== Wild-type mouse brain crude synaptic vesicles at 3 months versus 1 month of age ==

Crude synaptic vesicle fractions were prepared from the brains of wild-type mice at 1 and 3 months of age and compared. This interval covers late postnatal brain maturation, when myelination and synapse refinement are still under way.

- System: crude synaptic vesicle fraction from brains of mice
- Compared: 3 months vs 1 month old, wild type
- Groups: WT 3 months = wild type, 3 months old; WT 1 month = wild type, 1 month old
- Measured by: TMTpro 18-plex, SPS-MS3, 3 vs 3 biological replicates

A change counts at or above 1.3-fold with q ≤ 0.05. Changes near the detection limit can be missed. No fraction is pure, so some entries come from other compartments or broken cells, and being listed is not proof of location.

Of 2770 proteins compared, 47 were higher and 86 lower in “WT 3 months” than in “WT 1 month”.

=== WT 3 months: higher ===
Gene name	Description	Factor	Consistent replicates
Gjc3	Gap junction gamma-3 protein	3.4x	3/3
Hapln2	Hyaluronan and proteoglycan link protein 2	3x	3/3
Cryab	Alpha-crystallin B chain	2.7x	3/3
Serpinb1a	Leukocyte elastase inhibitor A	2.4x	3/3
Cd82	CD82 antigen	2.4x	3/3
Mobp	Myelin-associated oligodendrocyte basic protein	2.3x	3/3
Cldn11	Claudin-11	2.2x	3/3
Mog	Myelin-oligodendrocyte glycoprotein	2.1x	3/3
Ca2	Carbonic anhydrase 2	2.1x	3/3
Gpr37	Prosaposin receptor GPR37	2x	3/3
Ass1	Argininosuccinate synthase	2x	3/3
Cd9	CD9 antigen	2x	3/3
Mbp	Myelin basic protein	2x	3/3
Cd81	CD81 antigen	2x	3/3
Ctnna3	Catenin alpha-3	2x	3/3
Myo1d	Unconventional myosin-Id	1.9x	3/3
Gjb6	Gap junction beta-6 protein	1.9x	3/3
Rida	2-iminobutanoate/2-iminopropanoate deaminase	1.8x	3/3
Slc44a1	Choline transporter-like protein 1	1.8x	3/3
Acot13	Acyl-coenzyme A thioesterase 13	1.8x	3/3
Pls1	Plastin-1	1.8x	3/3
Tppp	Tubulin polymerization-promoting protein	1.8x	3/3
Asah1	Acid ceramidase	1.8x	3/3
Lgi3	Leucine-rich repeat LGI family member 3	1.8x	3/3
Igsf8	Immunoglobulin superfamily member 8	1.8x	3/3
Gja1	Gap junction alpha-1 protein	1.8x	3/3
Qdpr	Dihydropteridine reductase	1.7x	3/3
Maob	Amine oxidase [flavin-containing] B	1.7x	3/3
Ablim3	Actin-binding LIM protein 3	1.7x	3/3
Mlc1	Membrane protein MLC1	1.7x	3/3
Septin4	Septin-4	1.7x	3/3
Cyb5b	Cytochrome b5 type B	1.7x	3/3
Cyb5r1	NADH-cytochrome b5 reductase 1	1.6x	3/3
Fam81a	Protein FAM81A	1.6x	3/3
Slc2a1	Solute carrier family 2, facilitated glucose transporter member 1	1.6x	3/3
Abcb7	Iron-sulfur clusters transporter ABCB7, mitochondrial	1.6x	3/3
Mpp1	55 kDa erythrocyte membrane protein	1.6x	3/3
Syn1	Synapsin-1	1.5x	3/3
Gstm1	Glutathione S-transferase Mu 1	1.5x	3/3
Stxbp3	Syntaxin-binding protein 3	1.5x	3/3
Gsg1l	Germ cell-specific gene 1-like protein	1.5x	3/3
Uqcc1	Ubiquinol-cytochrome c reductase complex assembly factor 1	1.5x	3/3
mt-Co3	Cytochrome c oxidase subunit 3	1.5x	3/3
Slc17a7	Vesicular glutamate transporter 1	1.5x	3/3
Ank3	Ankyrin-3	1.5x	3/3
Rab8b	Ras-related protein Rab-8B	1.4x	3/3
Dnm3	Dynamin-3	1.4x	3/3

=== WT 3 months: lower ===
Gene name	Protein	Factor	Consistent replicates
Marcksl1	MARCKS-related protein	3.7x	3/3
Dpysl3	Dihydropyrimidinase-related protein 3	3.6x	3/3
Fabp7	Fatty acid-binding protein, brain	3.1x	3/3
Vim	Vimentin	3x	3/3
Purb	Transcriptional regulator protein Pur-beta	2.9x	3/3
Cxadr	Coxsackievirus and adenovirus receptor homolog	2.5x	3/3
Anp32a	Acidic leucine-rich nuclear phosphoprotein 32 family member A	2.5x	3/3
Pcp4	Calmodulin regulator protein PCP4	2.5x	3/3
Rbm3	RNA-binding protein 3	2.4x	3/3
Calb2	Calretinin	2.3x	3/3
U2af2	Splicing factor U2AF 65 kDa subunit	2.3x	3/3
Uchl1	Ubiquitin carboxyl-terminal hydrolase isozyme L1	2.3x	3/3
Dpysl5	Dihydropyrimidinase-related protein 5	2.2x	3/3
Sestd1	SEC14 domain and spectrin repeat-containing protein 1	2.2x	3/3
Taldo1	Transaldolase	2.2x	3/3
Sdf4	45 kDa calcium-binding protein	2.1x	3/3
Cirbp	Cold-inducible RNA-binding protein	2.1x	3/3
Dbn1	Drebrin	2.1x	3/3
Atox1	Copper transport protein ATOX1	2x	3/3
Aimp1	Aminoacyl tRNA synthase complex-interacting multifunctional protein 1	2x	3/3
Nefm	Neurofilament medium polypeptide	2x	3/3
Cers2	Ceramide synthase 2	2x	3/3
Crym	Ketimine reductase mu-crystallin	2x	3/3
Prep	Prolyl endopeptidase	2x	3/3
Crmp1	Dihydropyrimidinase-related protein 1	1.9x	3/3
Mapre1	Microtubule-associated protein RP/EB family member 1	1.9x	3/3
Nucb1	Nucleobindin-1	1.9x	3/3
Elavl4	ELAV-like protein 4	1.9x	3/3
Rpl13	Large ribosomal subunit protein eL13	1.8x	3/3
Farsa	Phenylalanine--tRNA ligase alpha subunit	1.8x	3/3
Rplp1	Large ribosomal subunit protein P1	1.8x	3/3
Gfap	Glial fibrillary acidic protein	1.8x	3/3
Iars1	Isoleucine--tRNA ligase, cytoplasmic	1.8x	3/3
Fdps	Farnesyl pyrophosphate synthase	1.8x	3/3
Lars1	Leucine--tRNA ligase, cytoplasmic	1.8x	3/3
Gmfb	Glia maturation factor beta	1.8x	3/3
Tpt1	Translationally-controlled tumor protein	1.8x	3/3
Nrdc	Nardilysin	1.8x	3/3
Ywhah	14-3-3 protein eta	1.8x	3/3
Gsn	Gelsolin	1.8x	3/3
Scrn1	Secernin-1	1.7x	3/3
Farsb	Phenylalanine--tRNA ligase beta subunit	1.7x	3/3
G3bp2	Ras GTPase-activating protein-binding protein 2	1.7x	3/3
Tnc	Tenascin	1.7x	3/3
Cyp51a1	Lanosterol 14-alpha demethylase	1.7x	3/3
Uchl3	Ubiquitin carboxyl-terminal hydrolase isozyme L3	1.7x	3/3
Fabp5	Fatty acid-binding protein 5	1.7x	3/3
Hsp90ab1	Heat shock protein HSP 90-beta	1.7x	3/3
Nme2	Nucleoside diphosphate kinase B	1.7x	3/3
Cnrip1	CB1 cannabinoid receptor-interacting protein 1	1.7x	3/3
Rplp2	Large ribosomal subunit protein P2	1.7x	3/3
Rps2	Small ribosomal subunit protein uS5	1.7x	3/3
Psmb5	Proteasome subunit beta type-5	1.7x	3/3
Caprin1	Caprin-1	1.7x	3/3
Apip	Methylthioribulose-1-phosphate dehydratase	1.6x	3/3
Hspa4	Heat shock 70 kDa protein 4	1.6x	3/3
Tpp2	Tripeptidyl-peptidase 2	1.6x	3/3
Eef1b	Elongation factor 1-beta	1.6x	3/3
Fnta	Protein farnesyltransferase/geranylgeranyltransferase type-1 subunit alpha	1.6x	3/3
Dbnl	Drebrin-like protein	1.6x	3/3
Psmb3	Proteasome subunit beta type-3	1.6x	3/3
Rps17	Small ribosomal subunit protein eS17	1.6x	3/3
Marcks	Myristoylated alanine-rich C-kinase substrate	1.6x	3/3
Rpl14	Large ribosomal subunit protein eL14	1.6x	3/3
Dpysl4	Dihydropyrimidinase-related protein 4	1.6x	3/3
Rps3	Small ribosomal subunit protein uS3	1.6x	3/3
Entpd5	Ectonucleoside triphosphate diphosphohydrolase 5	1.6x	3/3
Acat2	Acetyl-CoA acetyltransferase, cytosolic	1.6x	3/3
Sparcl1	SPARC-like protein 1	1.6x	3/3
Rpl7	Large ribosomal subunit protein uL30	1.5x	3/3
Sgta	Small glutamine-rich tetratricopeptide repeat-containing protein alpha	1.5x	3/3
Rplp0	Large ribosomal subunit protein uL10	1.5x	3/3
Ppib	Peptidyl-prolyl cis-trans isomerase B	1.5x	3/3
Idh1	Isocitrate dehydrogenase [NADP] cytoplasmic	1.5x	3/3
Psmd11	26S proteasome non-ATPase regulatory subunit 11	1.5x	3/3
Psma2	Proteasome subunit alpha type-2	1.5x	3/3
Ckap4	Cytoskeleton-associated protein 4	1.5x	3/3
Pitpnc1	Cytoplasmic phosphatidylinositol transfer protein 1	1.5x	3/3
Tmed10	Transmembrane emp24 domain-containing protein 10	1.5x	3/3
Syncrip	Heterogeneous nuclear ribonucleoprotein Q	1.5x	3/3
Rps3a	Small ribosomal subunit protein eS1	1.5x	3/3
Psma7	Proteasome subunit alpha type-7	1.4x	3/3
RTRAF	RNA transcription, translation and transport factor protein	1.4x	3/3
Calr	Calreticulin	1.4x	3/3
Ppp1r9b	Neurabin-2	1.4x	3/3
Rpl18a	Large ribosomal subunit protein eL20	1.4x	3/3

Proteins of oligodendrocytes and myelin rise, including MOBP, MOG, MBP, claudin-11, Gjc3 and Hapln2, along with astrocytic connexins Cx30 and Cx43. Proteins typical of growing neurons and immature glia fall, such as Dpysl3, Dpysl5, MARCKSL1, drebrin, vimentin and Fabp7. The crude fraction carries myelin membranes, and myelination moves quickly around one month, so small differences in exact age can shift these proteins considerably.